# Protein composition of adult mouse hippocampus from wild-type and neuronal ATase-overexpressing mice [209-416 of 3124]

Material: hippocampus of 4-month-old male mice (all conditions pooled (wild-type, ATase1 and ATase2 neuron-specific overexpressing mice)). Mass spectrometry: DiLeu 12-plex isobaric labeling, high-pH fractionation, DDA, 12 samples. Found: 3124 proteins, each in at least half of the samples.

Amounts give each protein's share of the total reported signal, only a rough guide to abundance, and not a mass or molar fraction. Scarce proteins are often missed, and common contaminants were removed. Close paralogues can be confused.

| rank | symbol | accession | protein | abundance (%) |
| --- | --- | --- | --- | --- |
| 209 | Aldoc | P05063 | Fructose-bisphosphate aldolase C | 0.084 |
| 210 | Cox4i1 | P19783 | Cytochrome c oxidase subunit 4 isoform 1, mitochondrial | 0.084 |
| 211 | Arpc2 | Q9CVB6 | Actin-related protein 2/3 complex subunit 2 | 0.084 |
| 212 | Nefh | P19246 | Neurofilament heavy polypeptide | 0.083 |
| 213 | Dpysl5 | Q9EQF6 | Dihydropyrimidinase-related protein 5 | 0.083 |
| 214 | Actr2 | P61161 | Actin-related protein 2 | 0.083 |
| 215 | Iqsec2 | Q5DU25 | IQ motif and SEC7 domain-containing protein 2 | 0.083 |
| 216 | Apoe | P08226 | Apolipoprotein E | 0.083 |
| 217 | Sv2a | Q9JIS5 | Synaptic vesicle glycoprotein 2A | 0.083 |
| 218 | Kif5b | Q61768 | Kinesin-1 heavy chain | 0.083 |
| 219 | Pi4ka | E9Q3L2 | Phosphatidylinositol 4-kinase alpha | 0.082 |
| 220 | Mtor | Q9JLN9 | Serine/threonine-protein kinase mTOR | 0.082 |
| 221 | Sipa1l1 | Q8C0T5 | Signal-induced proliferation-associated 1-like protein 1 | 0.082 |
| 222 | Abat | P61922 | 4-aminobutyrate aminotransferase, mitochondrial | 0.081 |
| 223 | Mpp2 | Q9WV34 | MAGUK p55 subfamily member 2 | 0.081 |
| 224 | Lmna | P48678 | Prelamin-A/C | 0.081 |
| 225 | Cpne6 | Q9Z140 | Copine-6 | 0.081 |
| 226 | H4c1 | P62806 | Histone H4 | 0.08 |
| 227 | Ctnnb1 | Q02248 | Catenin beta-1 | 0.08 |
| 228 | Amph | Q7TQF7 | Amphiphysin | 0.08 |
| 229 | Pfkl | P12382 | ATP-dependent 6-phosphofructokinase, liver type | 0.08 |
| 230 | Ppp3cb | P48453 | Serine/threonine-protein phosphatase 2B catalytic subunit beta isoform | 0.08 |
| 231 | Ldha | P06151 | L-lactate dehydrogenase A chain | 0.08 |
| 232 | Slc25a22 | Q9D6M3 | Mitochondrial glutamate carrier 1 | 0.08 |
| 233 | Mtch2 | Q791V5 | Mitochondrial carrier homolog 2 | 0.08 |
| 234 | Cyc1 | Q9D0M3 | Cytochrome c1, heme protein, mitochondrial | 0.08 |
| 235 | Hspg2 | Q05793 | Basement membrane-specific heparan sulfate proteoglycan core protein | 0.079 |
| 236 | Add2 | Q9QYB8 | Beta-adducin | 0.079 |
| 237 | Acsl6 | Q91WC3 | Long-chain-fatty-acid--CoA ligase 6 | 0.079 |
| 238 | Erc2 | Q6PH08 | ERC protein 2 | 0.079 |
| 239 | Dpp6 | Q9Z218 | A-type potassium channel modulatory protein DPP6 | 0.079 |
| 240 | Dclk1 | Q9JLM8 | Serine/threonine-protein kinase DCLK1 | 0.079 |
| 241 | Tkt | P40142 | Transketolase | 0.079 |
| 242 | Cask | O70589 | Peripheral plasma membrane protein CASK | 0.078 |
| 243 | Ppfia3 | P60469 | Liprin-alpha-3 | 0.078 |
| 244 | L1cam | P11627 | Neural cell adhesion molecule L1 | 0.078 |
| 245 | Cycs | P62897 | Cytochrome c, somatic | 0.078 |
| 246 | Atp6v1h | Q8BVE3 | V-type proton ATPase subunit H | 0.077 |
| 247 | Npepps | Q11011 | Puromycin-sensitive aminopeptidase | 0.077 |
| 248 | Ctnnd2 | O35927 | Catenin delta-2 | 0.077 |
| 249 | Dnm3 | Q8BZ98 | Dynamin-3 | 0.076 |
| 250 | Clip2 | Q9Z0H8 | CAP-Gly domain-containing linker protein 2 | 0.076 |
| 251 | Atp8a1 | P70704 | Phospholipid-transporting ATPase IA | 0.075 |
| 252 | Iars2 | Q8BIJ6 | Isoleucine--tRNA ligase, mitochondrial | 0.075 |
| 253 | Idh3g | P70404 | Isocitrate dehydrogenase [NAD] subunit gamma 1, mitochondrial | 0.075 |
| 254 | Rock2 | P70336 | Rho-associated protein kinase 2 | 0.075 |
| 255 | Tpp2 | Q64514 | Tripeptidyl-peptidase 2 | 0.074 |
| 256 | Upf1 | Q9EPU0 | Regulator of nonsense transcripts 1 | 0.074 |
| 257 | Igsf8 | Q8R366 | Immunoglobulin superfamily member 8 | 0.074 |
| 258 | Hnrnpm | Q9D0E1 | Heterogeneous nuclear ribonucleoprotein M | 0.074 |
| 259 | Dpysl3 | Q62188 | Dihydropyrimidinase-related protein 3 | 0.074 |
| 260 | Pebp1 | P70296 | Phosphatidylethanolamine-binding protein 1 | 0.074 |
| 261 | Pfkp | Q9WUA3 | ATP-dependent 6-phosphofructokinase, platelet type | 0.074 |
| 262 | Dynll2/Dynll1 | Q9D0M5 | Dynein light chain 2, cytoplasmic | 0.074 |
| 263 | Otub1 | Q7TQI3 | Ubiquitin thioesterase OTUB1 | 0.074 |
| 264 | Rapgef2 | Q8CHG7 | Rap guanine nucleotide exchange factor 2 | 0.074 |
| 265 | Pkp4 | Q68FH0 | Plakophilin-4 | 0.073 |
| 266 | Capzb | P47757 | F-actin-capping protein subunit beta | 0.073 |
| 267 | Prkcb | P68404 | Protein kinase C beta type | 0.073 |
| 268 | Cbr1 | P48758 | Carbonyl reductase [NADPH] 1 | 0.073 |
| 269 | Shank3 | Q4ACU6 | SH3 and multiple ankyrin repeat domains protein 3 | 0.073 |
| 270 | Itpka | Q8R071 | Inositol-trisphosphate 3-kinase A | 0.073 |
| 271 | Homer1 | Q9Z2Y3 | Homer protein homolog 1 | 0.073 |
| 272 | Coro2b | Q8BH44 | Coronin-2B | 0.073 |
| 273 | Psmc4 | P54775 | 26S proteasome regulatory subunit 6B | 0.072 |
| 274 | Grin2a | P35436 | Glutamate receptor ionotropic, NMDA 2A | 0.072 |
| 275 | Gls | D3Z7P3 | Glutaminase kidney isoform, mitochondrial | 0.071 |
| 276 | Pafah1b1 | P63005 | Platelet-activating factor acetylhydrolase IB subunit beta | 0.071 |
| 277 | Mog | Q61885 | Myelin-oligodendrocyte glycoprotein | 0.071 |
| 278 | Ndufa9 | Q9DC69 | NADH dehydrogenase [ubiquinone] 1 alpha subcomplex subunit 9, mitochondrial | 0.071 |
| 279 | Idh3a | Q9D6R2 | Isocitrate dehydrogenase [NAD] subunit alpha, mitochondrial | 0.071 |
| 280 | Atp5f1c | Q91VR2 | ATP synthase F(1) complex subunit gamma, mitochondrial | 0.071 |
| 281 | Ppp5c | Q60676 | Serine/threonine-protein phosphatase 5 | 0.07 |
| 282 | Gdi2 | Q61598 | Rab GDP dissociation inhibitor beta | 0.07 |
| 283 | Prkce | P16054 | Protein kinase C epsilon type | 0.07 |
| 284 | Calr | P14211 | Calreticulin | 0.07 |
| 285 | Arhgdia | Q99PT1 | Rho GDP-dissociation inhibitor 1 | 0.07 |
| 286 | Mapt | P10637 | Microtubule-associated protein tau | 0.07 |
| 287 | Rasal1 | Q9Z268 | RasGAP-activating-like protein 1 | 0.07 |
| 288 | Ppp1r7 | Q3UM45 | Protein phosphatase 1 regulatory subunit 7 | 0.069 |
| 289 | Hspa9 | P38647 | Stress-70 protein, mitochondrial | 0.069 |
| 290 | Trim3 | Q9R1R2 | Tripartite motif-containing protein 3 | 0.069 |
| 291 | Septin3 | Q9Z1S5 | Neuronal-specific septin-3 | 0.069 |
| 292 | Cct8 | P42932 | T-complex protein 1 subunit theta | 0.069 |
| 293 | Tubb4a | Q9D6F9 | Tubulin beta-4A chain | 0.069 |
| 294 | Sgip1 | Q8VD37 | SH3-containing GRB2-like protein 3-interacting protein 1 | 0.069 |
| 295 | Ap2a2 | P17427 | AP-2 complex subunit alpha-2 | 0.069 |
| 296 | Clasp2 | Q8BRT1 | CLIP-associating protein 2 | 0.069 |
| 297 | Ppia | P17742 | Peptidyl-prolyl cis-trans isomerase A | 0.069 |
| 298 | Acat1 | Q8QZT1 | Acetyl-CoA acetyltransferase, mitochondrial | 0.069 |
| 299 | Pdxk | Q8K183 | Pyridoxal kinase | 0.068 |
| 300 | Hspa4l | P48722 | Heat shock 70 kDa protein 4L | 0.068 |
| 301 | Dync1li1 | Q8R1Q8 | Cytoplasmic dynein 1 light intermediate chain 1 | 0.068 |
| 302 | Tceal5/Tceal3 | Q8CCT4 | Transcription elongation factor A protein-like 5 | 0.068 |
| 303 | Atp6v1e1 | P50518 | V-type proton ATPase subunit E 1 | 0.068 |
| 304 | Gnb1 | P62874 | Guanine nucleotide-binding protein G(I)/G(S)/G(T) subunit beta-1 | 0.068 |
| 305 | Dlg3 | P70175 | Disks large homolog 3 | 0.068 |
| 306 | Tagln3 | Q9R1Q8 | Transgelin-3 | 0.068 |
| 307 | Stx1a | O35526 | Syntaxin-1A | 0.068 |
| 308 | Samm50 | Q8BGH2 | Sorting and assembly machinery component 50 homolog | 0.068 |
| 309 | Atp1b2 | P14231 | Sodium/potassium-transporting ATPase subunit beta-2 | 0.068 |
| 310 | Grm2 | Q14BI2 | Metabotropic glutamate receptor 2 | 0.067 |
| 311 | Sirt2 | Q8VDQ8 | NAD-dependent protein deacetylase sirtuin-2 | 0.067 |
| 312 | Septin6 | Q9R1T4 | Septin-6 | 0.067 |
| 313 | Ptprs | B0V2N1 | Receptor-type tyrosine-protein phosphatase S | 0.067 |
| 314 | Atp6v1d | P57746 | V-type proton ATPase subunit D | 0.067 |
| 315 | Git1 | Q68FF6 | ARF GTPase-activating protein GIT1 | 0.067 |
| 316 | Kif5c | P28738 | Kinesin heavy chain isoform 5C | 0.067 |
| 317 | Ndufa8 | Q9DCJ5 | NADH dehydrogenase [ubiquinone] 1 alpha subcomplex subunit 8 | 0.066 |
| 318 | Add3 | Q9QYB5 | Gamma-adducin | 0.066 |
| 319 | Ca2 | P00920 | Carbonic anhydrase 2 | 0.066 |
| 320 | Vapa | Q9WV55 | Vesicle-associated membrane protein-associated protein A | 0.066 |
| 321 | Pdia3 | P27773 | Protein disulfide-isomerase A3 | 0.066 |
| 322 | Suclg1 | Q9WUM5 | Succinate--CoA ligase [ADP/GDP-forming] subunit alpha, mitochondrial | 0.066 |
| 323 | Hsph1 | Q61699 | Heat shock protein 105 kDa | 0.066 |
| 324 | Dpysl4 | O35098 | Dihydropyrimidinase-related protein 4 | 0.066 |
| 325 | G3bp2 | P97379 | Ras GTPase-activating protein-binding protein 2 | 0.066 |
| 326 | Hspa4 | Q61316 | Heat shock 70 kDa protein 4 | 0.066 |
| 327 | Tubb3 | Q9ERD7 | Tubulin beta-3 chain | 0.066 |
| 328 | Eno1 | P17182 | Alpha-enolase | 0.066 |
| 329 | Cadm4 | Q8R464 | Cell adhesion molecule 4 | 0.065 |
| 330 | Cops2 | P61202 | COP9 signalosome complex subunit 2 | 0.065 |
| 331 | Acot7 | Q91V12 | Cytosolic acyl coenzyme A thioester hydrolase | 0.065 |
| 332 | Arhgef2 | Q60875 | Rho guanine nucleotide exchange factor 2 | 0.065 |
| 333 | Epb41l2 | O70318 | Band 4.1-like protein 2 | 0.065 |
| 334 | Acan | Q61282 | Aggrecan core protein | 0.065 |
| 335 | Atp6v1c1 | Q9Z1G3 | V-type proton ATPase subunit C 1 | 0.065 |
| 336 | Lmnb1 | P14733 | Lamin-B1 | 0.065 |
| 337 | Pdxp | P60487 | Chronophin | 0.065 |
| 338 | Gabrg2 | P22723 | Gamma-aminobutyric acid receptor subunit gamma-2 | 0.065 |
| 339 | Pitpna | P53810 | Phosphatidylinositol transfer protein alpha isoform | 0.065 |
| 340 | Vdac3 | Q60931 | Non-selective voltage-gated ion channel VDAC3 | 0.064 |
| 341 | Ehd3 | Q9QXY6 | EH domain-containing protein 3 | 0.064 |
| 342 | Cox5b | P19536 | Cytochrome c oxidase subunit 5B, mitochondrial | 0.064 |
| 343 | Ube2o | Q6ZPJ3 | (E3-independent) E2 ubiquitin-conjugating enzyme UBE2O | 0.064 |
| 344 | Vcan | Q62059 | Versican core protein | 0.064 |
| 345 | Wasf1 | Q8R5H6 | Actin-binding protein WASF1 | 0.064 |
| 346 | Cct3 | P80318 | T-complex protein 1 subunit gamma | 0.064 |
| 347 | Ctnna2 | Q61301 | Catenin alpha-2 | 0.064 |
| 348 | Ajm1 | A2AJA9 | Apical junction component 1 homolog | 0.063 |
| 349 | Prps1 | Q9D7G0 | Ribose-phosphate pyrophosphokinase 1 | 0.063 |
| 350 | Gda | Q9R111 | Guanine deaminase | 0.063 |
| 351 | Pacs1 | Q8K212 | Phosphofurin acidic cluster sorting protein 1 | 0.063 |
| 352 | Rpl5 | P47962 | Large ribosomal subunit protein uL18 | 0.063 |
| 353 | Madd | Q80U28 | MAP kinase-activating death domain protein | 0.063 |
| 354 | Cct4 | P80315 | T-complex protein 1 subunit delta | 0.063 |
| 355 | Ndufs6 | P52503 | NADH dehydrogenase [ubiquinone] iron-sulfur protein 6, mitochondrial | 0.063 |
| 356 | Snap91 | Q61548 | Clathrin coat assembly protein AP180 | 0.063 |
| 357 | Psmd1 | Q3TXS7 | 26S proteasome non-ATPase regulatory subunit 1 | 0.063 |
| 358 | Abhd12 | Q99LR1 | Lysophosphatidylserine lipase ABHD12 | 0.062 |
| 359 | Lap3 | Q9CPY7 | Cytosol aminopeptidase | 0.062 |
| 360 | Nebl | Q9DC07 | LIM zinc-binding domain-containing Nebulette | 0.062 |
| 361 | Hsp90b1 | P08113 | Endoplasmin | 0.062 |
| 362 | Septin7 | O55131 | Septin-7 | 0.062 |
| 363 | Syp | Q62277 | Synaptophysin | 0.062 |
| 364 | Nckipsd | Q9ESJ4 | NCK-interacting protein with SH3 domain | 0.062 |
| 365 | Hspe1 | Q64433 | 10 kDa heat shock protein, mitochondrial | 0.062 |
| 366 | Ppfia2 | Q8BSS9 | Liprin-alpha-2 | 0.062 |
| 367 | Fkbp4 | P30416 | Peptidyl-prolyl cis-trans isomerase FKBP4 | 0.062 |
| 368 | Shisa7 | Q8C3Q5 | Protein shisa-7 | 0.061 |
| 369 | Coro1b | Q9WUM3 | Coronin-1B | 0.061 |
| 370 | Psmd2 | Q8VDM4 | 26S proteasome non-ATPase regulatory subunit 2 | 0.061 |
| 371 | Nbea | Q9EPN1 | Neurobeachin | 0.061 |
| 372 | Cox6a1 | P43024 | Cytochrome c oxidase subunit 6A1, mitochondrial | 0.061 |
| 373 | Oxct1 | Q9D0K2 | Succinyl-CoA:3-ketoacid coenzyme A transferase 1, mitochondrial | 0.061 |
| 374 | Tppp | Q7TQD2 | Tubulin polymerization-promoting protein | 0.061 |
| 375 | Pabpc1 | P29341 | Polyadenylate-binding protein 1 | 0.061 |
| 376 | Mtcl3 | Q6NZL0 | Microtubule cross-linking factor 3 | 0.06 |
| 377 | Atp6v0d1 | P51863 | V-type proton ATPase subunit d 1 | 0.06 |
| 378 | Hspd1 | P63038 | 60 kDa heat shock protein, mitochondrial | 0.06 |
| 379 | Pip5k1c | O70161 | Phosphatidylinositol 4-phosphate 5-kinase type-1 gamma | 0.06 |
| 380 | Tcp1 | P11983 | T-complex protein 1 subunit alpha | 0.06 |
| 381 | Prpf8 | Q99PV0 | Pre-mRNA-processing-splicing factor 8 | 0.06 |
| 382 | Rtn4 | Q99P72 | Reticulon-4 | 0.06 |
| 383 | Rab10 | P61027 | Ras-related protein Rab-10 | 0.06 |
| 384 | Nono | Q99K48 | Non-POU domain-containing octamer-binding protein | 0.06 |
| 385 | Hnrnpk | P61979 | Heterogeneous nuclear ribonucleoprotein K | 0.06 |
| 386 | Ywhah | P68510 | 14-3-3 protein eta | 0.06 |
| 387 | Plxna1 | P70206 | Plexin-A1 | 0.06 |
| 388 | Mgll | O35678 | Monoglyceride lipase | 0.059 |
| 389 | Nrxn3 | Q6P9K9 | Neurexin-3 | 0.059 |
| 390 | Apoa1 | Q00623 | Apolipoprotein A-I | 0.059 |
| 391 | Eif4h | Q9WUK2 | Eukaryotic translation initiation factor 4H | 0.059 |
| 392 | Gsn | P13020 | Gelsolin | 0.059 |
| 393 | Itpr1 | P11881 | Inositol 1,4,5-trisphosphate-gated calcium channel ITPR1 | 0.059 |
| 394 | Gria2 | P23819 | Glutamate receptor 2 | 0.059 |
| 395 | Cntnap2 | Q9CPW0 | Contactin-associated protein-like 2 | 0.059 |
| 396 | Tln1 | P26039 | Talin-1 | 0.059 |
| 397 | Gnas | P63094 | Guanine nucleotide-binding protein G(s) subunit alpha isoforms short | 0.059 |
| 398 | Vars1 | Q9Z1Q9 | Valine--tRNA ligase | 0.059 |
| 399 | Gpr158 | Q8C419 | Metabotropic glycine receptor | 0.059 |
| 400 | Sh3glb2 | Q8R3V5 | Endophilin-B2 | 0.059 |
| 401 | Akap5 | D3YVF0 | A-kinase anchor protein 5 | 0.059 |
| 402 | Vdac2 | Q60930 | Non-selective voltage-gated ion channel VDAC2 | 0.059 |
| 403 | Hnrnpll | Q921F4 | Heterogeneous nuclear ribonucleoprotein L-like | 0.059 |
| 404 | Uchl1 | Q9R0P9 | Ubiquitin carboxyl-terminal hydrolase isozyme L1 | 0.059 |
| 405 | Uqcrfs1 | Q9CR68 | Cytochrome b-c1 complex subunit Rieske, mitochondrial | 0.059 |
| 406 | Dgkb | Q6NS52 | Diacylglycerol kinase beta | 0.058 |
| 407 | Ndufs2 | Q91WD5 | NADH dehydrogenase [ubiquinone] iron-sulfur protein 2, mitochondrial | 0.058 |
| 408 | Rbmxl1 | Q91VM5 | RNA binding motif protein, X-linked-like-1 | 0.058 |
| 409 | Scai | Q8C8N2 | Protein SCAI | 0.058 |
| 410 | Ppp1r9b | Q6R891 | Neurabin-2 | 0.058 |
| 411 | Eprs1 | Q8CGC7 | Bifunctional glutamate/proline--tRNA ligase | 0.058 |
| 412 | Aldh1l1 | Q8R0Y6 | Cytosolic 10-formyltetrahydrofolate dehydrogenase | 0.058 |
| 413 | Lmnb2 | P21619 | Lamin-B2 | 0.058 |
| 414 | Shank2 | Q80Z38 | SH3 and multiple ankyrin repeat domains protein 2 | 0.058 |
| 415 | Crk | Q64010 | Adapter molecule crk | 0.057 |
| 416 | Gmps | Q3THK7 | GMP synthase [glutamine-hydrolyzing] | 0.057 |